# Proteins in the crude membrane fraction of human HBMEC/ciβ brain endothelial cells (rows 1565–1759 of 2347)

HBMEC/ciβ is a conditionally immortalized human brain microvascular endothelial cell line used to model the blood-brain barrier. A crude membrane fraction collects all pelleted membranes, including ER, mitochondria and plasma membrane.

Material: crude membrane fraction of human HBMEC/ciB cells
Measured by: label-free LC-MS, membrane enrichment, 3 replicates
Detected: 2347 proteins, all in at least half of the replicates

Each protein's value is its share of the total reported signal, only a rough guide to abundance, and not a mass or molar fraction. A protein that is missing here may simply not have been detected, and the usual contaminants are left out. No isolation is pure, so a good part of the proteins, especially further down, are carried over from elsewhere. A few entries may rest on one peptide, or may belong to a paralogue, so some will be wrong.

rank	symbol	name	amount (ppm)	usual location
1565	PTPMT1	Phosphatidylglycerophosphatase and protein-tyrosine phosphatase 1	34	mitochondrion
1566	PLSCR3	Phospholipid scramblase 3	34	mitochondrion and nucleus
1567	CLEC14A	C-type lectin domain family 14 member A	34	membrane
1568	DHX30	ATP-dependent RNA helicase DHX30	34	cytoplasm and mitochondrion
1569	MRPL38	Large ribosomal subunit protein mL38	34	mitochondrion
1570	RSL1D1	Ribosomal L1 domain-containing protein 1	34	nucleus and nucleolus
1571	FARSA	Phenylalanine--tRNA ligase alpha subunit	34	cytoplasm
1572	NDUFAF2	NADH dehydrogenase [ubiquinone] 1 alpha subcomplex assembly factor 2	34	mitochondrion
1573	DIAPH1	Protein diaphanous homolog 1	34	cell membrane and cell projection
1574	SNX6	Sorting nexin-6	34	early endosome and early endosome membrane
1575	PTPRA	Receptor-type tyrosine-protein phosphatase alpha	34	cell membrane and cell junction
1576	DNAJA2	DnaJ homolog subfamily A member 2	34	membrane
1577	APRT	Adenine phosphoribosyltransferase	34	cytoplasm
1578	PLIN2	Perilipin-2	34	membrane and lipid droplet
1579	MFSD12	Major facilitator superfamily domain-containing protein 12	34	melanosome membrane and lysosome
1580	SUMF2	Inactive C-alpha-formylglycine-generating enzyme 2	33	endoplasmic reticulum
1581	TST	Thiosulfate sulfurtransferase	33	mitochondrion
1582	HNRNPA3	Heterogeneous nuclear ribonucleoprotein A3	33	nucleus
1583	CAD	Multifunctional protein CAD	33	cytoplasm and nucleus
1584	SLC39A7	Zinc transporter SLC39A7	33	endoplasmic reticulum and Golgi
1585	GABARAPL2	Gamma-aminobutyric acid receptor-associated protein-like 2	33	cytoplasmic vesicle and autophagosome
1586	CORO1B	Coronin-1B	33	cytoplasm and cytoskeleton
1587	ST13	Hsc70-interacting protein	33	cytoplasm
1588	UPF1	Regulator of nonsense transcripts 1	33	cytoplasm and p-body
1589	SYNGR2	Synaptogyrin-2	33	cytoplasmic vesicle membrane and cytoplasmic vesicle
1590	P2RX4	P2X purinoceptor 4	33	cell membrane and lysosome
1591	ATP11C	Phospholipid-transporting ATPase IG	33	cell membrane and endoplasmic reticulum
1592	BCL2L12	Bcl-2-like protein 12	33	
1593	MCM5	DNA replication licensing factor MCM5	33	nucleus and chromosome
1594	DDX6	Probable ATP-dependent RNA helicase DDX6	33	cytoplasm and p-body
1595	HDGF	Hepatoma-derived growth factor	33	nucleus and cytoplasm
1596	NDUFS6	NADH dehydrogenase [ubiquinone] iron-sulfur protein 6, mitochondrial	33	mitochondrion
1597	KIAA0319L	Dyslexia-associated protein KIAA0319-like protein	33	cytoplasmic granule membrane and Golgi
1598	AP3B1	AP-3 complex subunit beta-1	32	cytoplasmic vesicle and clathrin-coated vesicle membrane
1599	MRPS6	Small ribosomal subunit protein bS6m	32	mitochondrion
1600	PARVA	Alpha-parvin	32	cell junction and focal adhesion
1601	TMPO	Lamina-associated polypeptide 2, isoform alpha	32	nucleus and chromosome
1602	MYO5A	Unconventional myosin-Va	32	
1603	ACAT2	Acetyl-CoA acetyltransferase, cytosolic	32	cytoplasm and cytosol
1604	POGLUT1	Protein O-glucosyltransferase 1	32	endoplasmic reticulum
1605	GOLPH3	Golgi phosphoprotein 3	32	Golgi and mitochondrion
1606	EFR3A	Protein EFR3 homolog A	32	cell membrane and cytoplasm
1607	NFU1	NFU1 iron-sulfur cluster scaffold homolog, mitochondrial	32	mitochondrion and cytoplasm
1608	CMTM6	CKLF-like MARVEL transmembrane domain-containing protein 6	32	cell membrane and early endosome membrane
1609	RAB11B	Ras-related protein Rab-11B	32	recycling endosome membrane and cytoplasmic vesicle
1610	CPNE8	Copine-8	32	
1611	CAPG	Macrophage-capping protein	31	nucleus and cytoplasm
1612	EMD	Emerin	31	nucleus
1613	GOLM1	Golgi membrane protein 1	31	Golgi
1614	FMC1	Protein FMC1 homolog	31	mitochondrion
1615	GHITM	Growth hormone-inducible transmembrane protein	31	mitochondrion
1616	CHID1	Chitinase domain-containing protein 1	31	secreted and lysosome
1617	PRMT1	Protein arginine N-methyltransferase 1	31	nucleus and nucleoplasm
1618	THY1	Thy-1 membrane glycoprotein	31	cell membrane
1619	GLIPR2	Golgi-associated plant pathogenesis-related protein 1	31	Golgi
1620	P3H3	Prolyl 3-hydroxylase 3	31	endoplasmic reticulum
1621	DLG1	Disks large homolog 1	31	cell membrane and basolateral cell membrane
1622	MT1M	Metallothionein-1M	31	
1623	MRPL15	Large ribosomal subunit protein uL15m	31	mitochondrion
1624	HNRNPDL	Heterogeneous nuclear ribonucleoprotein D-like	30	nucleus and cytoplasm
1625	DDX39B	Spliceosome RNA helicase DDX39B	30	nucleus and cytoplasm
1626	LIPA	Lysosomal acid lipase/cholesteryl ester hydrolase	30	lysosome
1627	MPST	3-mercaptopyruvate sulfurtransferase	30	cytoplasm and mitochondrion
1628	SEC13	Protein SEC13 homolog	30	cytoplasmic vesicle and copii-coated vesicle membrane
1629	ELAVL1	ELAV-like protein 1	30	cytoplasm and nucleus
1630	SLC49A4	Solute carrier family 49 member 4	30	lysosome
1631	PDHX	Pyruvate dehydrogenase protein X component, mitochondrial	30	mitochondrion
1632	NDUFA3	NADH dehydrogenase [ubiquinone] 1 alpha subcomplex subunit 3	30	mitochondrion
1633	COX17	Cytochrome c oxidase copper chaperone	30	mitochondrion and cytoplasm
1634	ABCC4	ATP-binding cassette sub-family C member 4	30	basolateral cell membrane and apical cell membrane
1635	GNG10	Guanine nucleotide-binding protein G(I)/G(S)/G(O) subunit gamma-10	30	cell membrane
1636	G3BP2	Ras GTPase-activating protein-binding protein 2	30	cytoplasm and stress granule
1637	SURF1	Surfeit locus protein 1	30	mitochondrion
1638	NT5DC2	5'-nucleotidase domain-containing protein 2	29	cytoplasm
1639	CDV3	Protein CDV3 homolog	29	cytoplasm
1640	H6PD	GDH/6PGL endoplasmic bifunctional protein	29	endoplasmic reticulum
1641	RAP1A	Ras-related protein Rap-1A	29	cell membrane and cytoplasm
1642	CD55	Complement decay-accelerating factor	29	cell membrane and secreted
1643	CPNE2	Copine-2	29	cytoplasm and nucleus
1644	UBQLN2	Ubiquilin-2	29	cytoplasm and nucleus
1645	LDLR	Low-density lipoprotein receptor	29	cell membrane and membrane
1646	ERGIC2	Endoplasmic reticulum-Golgi intermediate compartment protein 2	29	endoplasmic reticulum and Golgi
1647	SNX9	Sorting nexin-9	29	cytoplasmic vesicle membrane and cell membrane
1648	ANP32A	Acidic leucine-rich nuclear phosphoprotein 32 family member A	29	nucleus and cytoplasm
1649	TNFRSF10B	Tumor necrosis factor receptor superfamily member 10B	29	membrane
1650	MAPK1	Mitogen-activated protein kinase 1	29	cytoplasm and cytoskeleton
1651	PSMB8	Proteasome subunit beta type-8	29	cytoplasm and nucleus
1652	GOLGA2	Golgin subfamily A member 2	29	Golgi and endoplasmic reticulum
1653	NAGLU	Alpha-N-acetylglucosaminidase	29	lysosome
1654	SLC25A40	Mitochondrial glutathione transporter SLC25A40	29	mitochondrion
1655	EIF4A3	Eukaryotic initiation factor 4A-III	29	nucleus and cytoplasm
1656	TMEM115	Transmembrane protein 115	29	Golgi
1657	ABCB7	Iron-sulfur clusters transporter ABCB7, mitochondrial	28	mitochondrion
1658	RPS27	Small ribosomal subunit protein eS27	28	cytoplasm and nucleus
1659	ATIC	Bifunctional purine biosynthesis protein ATIC	28	cytoplasm and cytosol
1660	LYPLA1	Acyl-protein thioesterase 1	28	cytoplasm and cell membrane
1661	PTCD3	Small ribosomal subunit protein mS39	28	mitochondrion
1662	PPP3R1	Calcineurin subunit B type 1	28	cytoplasm and cytosol
1663	RPS29	Small ribosomal subunit protein uS14	28	cytoplasm and cytosol
1664	MAN2A1	Alpha-mannosidase 2	28	Golgi
1665	STAM	Signal transducing adapter molecule 1	28	cytoplasm and early endosome membrane
1666	NLN	Neurolysin, mitochondrial	28	mitochondrion and cytoplasm
1667	NASP	Nuclear autoantigenic sperm protein	28	cytoplasm and nucleus
1668	STX18	Syntaxin-18	28	endoplasmic reticulum and Golgi
1669	ANKFY1	Rabankyrin-5	28	cytoplasm and endosome membrane
1670	PRKCD	Protein kinase C delta type	28	cytoplasm and perinuclear region
1671	ALYREF	THO complex subunit 4	28	nucleus and cytoplasm
1672	IST1	IST1 homolog	28	cytoplasmic vesicle and cytoplasm
1673	PCYT1A	Choline-phosphate cytidylyltransferase A	28	cytoplasm and cytosol
1674	AFDN	Afadin	28	cell junction and adherens junction
1675	ATP6V0C	V-type proton ATPase 16 kDa proteolipid subunit c	28	cytoplasmic vesicle and clathrin-coated vesicle membrane
1676	MAP1B	Microtubule-associated protein 1B	28	cytoplasm and cytoskeleton
1677	HACD2	Very-long-chain (3R)-3-hydroxyacyl-CoA dehydratase 2	27	endoplasmic reticulum
1678	AARS2	Alanine--tRNA ligase, mitochondrial	27	mitochondrion
1679	GYS1	Glycogen [starch] synthase, muscle	27	
1680	VAC14	Protein VAC14 homolog	27	endosome membrane and microsome membrane
1681	TMEM35A	Novel acetylcholine receptor chaperone	27	peroxisome and cytoplasmic vesicle
1682	H1-0	Histone H1.0	27	nucleus and chromosome
1683	GGT5	Glutathione hydrolase 5 proenzyme	27	membrane
1684	UBE2K	Ubiquitin-conjugating enzyme E2 K	27	cytoplasm
1685	AK1	Adenylate kinase isoenzyme 1	27	cytoplasm
1686	CKAP5	Cytoskeleton-associated protein 5	27	cytoplasm and cytoskeleton
1687	CSNK2B	Casein kinase II subunit beta	27	nucleus
1688	COA3	Cytochrome c oxidase assembly factor 3 homolog, mitochondrial	27	mitochondrion
1689	MATR3	Matrin-3	27	nucleus
1690	EXOC4	Exocyst complex component 4	27	midbody and midbody ring
1691	AXL	Tyrosine-protein kinase receptor UFO	27	cell membrane
1692	MRPL47	Large ribosomal subunit protein uL29m	27	mitochondrion
1693	PSMC4	26S proteasome regulatory subunit 6B	27	cytoplasm and nucleus
1694	MRPS18B	Small ribosomal subunit protein mS40	27	mitochondrion
1695	HS2ST1	Heparan sulfate 2-O-sulfotransferase 1	27	Golgi
1696	TTYH3	Protein tweety homolog 3	26	cell membrane
1697	MRPL28	Large ribosomal subunit protein bL28m	26	mitochondrion
1698	PPIC	Peptidyl-prolyl cis-trans isomerase C	26	cytoplasm
1699	LNPK	Endoplasmic reticulum junction formation protein lunapark	26	endoplasmic reticulum
1700	ABRACL	Costars family protein ABRACL	26	
1701	HEBP1	Heme-binding protein 1	26	cytoplasm
1702	UBA2	SUMO-activating enzyme subunit 2	26	cytoplasm and nucleus
1703	EPHB2	Ephrin type-B receptor 2	26	cell membrane and cell projection
1704	PDLIM7	PDZ and LIM domain protein 7	26	cytoplasm and cytoskeleton
1705	STXBP2	Syntaxin-binding protein 2	26	
1706	USO1	General vesicular transport factor p115	26	cytoplasm and cytosol
1707	RGS19	Regulator of G-protein signaling 19	26	membrane
1708	RAD23B	UV excision repair protein RAD23 homolog B	26	nucleus and cytoplasm
1709	HLA-E	HLA class I histocompatibility antigen, alpha chain E	26	cell membrane and Golgi
1710	NUDT5	ADP-sugar pyrophosphatase	26	nucleus
1711	RHOT1	Mitochondrial Rho GTPase 1	26	mitochondrion
1712	LSM2	U6 snRNA-associated Sm-like protein LSm2	26	nucleus
1713	PANX1	Pannexin-1	26	cell membrane and endoplasmic reticulum
1714	PIP4P2	Type 2 phosphatidylinositol 4,5-bisphosphate 4-phosphatase	25	late endosome membrane and lysosome
1715	MAN1B1	Endoplasmic reticulum mannosyl-oligosaccharide 1,2-alpha-mannosidase	25	endoplasmic reticulum
1716	MRPS10	Small ribosomal subunit protein uS10m	25	mitochondrion
1717	UBAP2L	Ubiquitin-associated protein 2-like	25	nucleus and chromosome
1718	EMC4	ER membrane protein complex subunit 4	25	endoplasmic reticulum
1719	LCLAT1	Lysocardiolipin acyltransferase 1	25	endoplasmic reticulum
1720	GUSB	Beta-glucuronidase	25	lysosome
1721	TREX1	Three-prime repair exonuclease 1	25	nucleus and cytoplasm
1722	NDUFB1	NADH dehydrogenase [ubiquinone] 1 beta subcomplex subunit 1	25	mitochondrion
1723	ACO1	Cytoplasmic aconitate hydratase	25	cytoplasm and cytosol
1724	EWSR1	RNA-binding protein EWS	25	nucleus and cytoplasm
1725	RIPOR1	Rho family-interacting cell polarization regulator 1	25	cytoplasm and Golgi
1726	TXNRD2	Thioredoxin reductase 2, mitochondrial	25	mitochondrion
1727	SEPTIN8	Septin-8	25	cytoplasm and cytoskeleton
1728	FMNL3	Formin-like protein 3	25	cytoplasm and cell membrane
1729	PIGT	GPI-anchor transamidase component PIGT	25	endoplasmic reticulum
1730	GALNT1	Polypeptide N-acetylgalactosaminyltransferase 1	25	Golgi and secreted
1731	NMT2	Glycylpeptide N-tetradecanoyltransferase 2	24	cytoplasm and membrane
1732	S1PR1	Sphingosine 1-phosphate receptor 1	24	cell membrane and endosome
1733	COX19	Cytochrome c oxidase assembly protein COX19	24	cytoplasm and cytosol
1734	SERPINB6	Serpin B6	24	cytoplasm
1735	ADAR	Double-stranded RNA-specific adenosine deaminase	24	cytoplasm and nucleus
1736	TACSTD2	Tumor-associated calcium signal transducer 2	24	membrane
1737	COTL1	Coactosin-like protein	24	cytoplasm and cytoskeleton
1738	FUCA1	Tissue alpha-L-fucosidase	24	lysosome
1739	NEDD4L	E3 ubiquitin-protein ligase NEDD4-like	24	cytoplasm and Golgi
1740	YIPF6	Protein YIPF6	24	Golgi
1741	TAX1BP3	Tax1-binding protein 3	24	cytoplasm and nucleus
1742	FADS3	Fatty acid desaturase 3	24	endoplasmic reticulum
1743	SLC11A2	Natural resistance-associated macrophage protein 2	24	early endosome membrane and apical cell membrane
1744	PRPF19	Pre-mRNA-processing factor 19	24	nucleus and nucleoplasm
1745	NID1	Nidogen-1	24	secreted and extracellular space
1746	RARS2	Probable arginine--tRNA ligase, mitochondrial	24	mitochondrion
1747	DPY30	Protein dpy-30 homolog	24	nucleus and Golgi
1748	PLPP1	Phospholipid phosphatase 1	24	cell membrane and apical cell membrane
1749	MINPP1	Multiple inositol polyphosphate phosphatase 1	23	endoplasmic reticulum and secreted
1750	NDUFA12	NADH dehydrogenase [ubiquinone] 1 alpha subcomplex subunit 12	23	mitochondrion
1751	MRPL48	Large ribosomal subunit protein mL48	23	mitochondrion
1752	SRP9	Signal recognition particle 9 kDa protein	23	cytoplasm
1753	PPOX	Protoporphyrinogen oxidase	23	mitochondrion
1754	PTPRG	Receptor-type tyrosine-protein phosphatase gamma	23	membrane
1755	QSOX1	Sulfhydryl oxidase 1	23	Golgi and secreted
1756	IGF2BP1	Insulin-like growth factor 2 mRNA-binding protein 1	23	nucleus and cytoplasm
1757	DRG1	Developmentally-regulated GTP-binding protein 1	23	nucleus and cytoplasm
1758	DDAH1	N(G),N(G)-dimethylarginine dimethylaminohydrolase 1	23	
1759	DYNLT1	Dynein light chain Tctex-type 1	23	Golgi and cytoplasm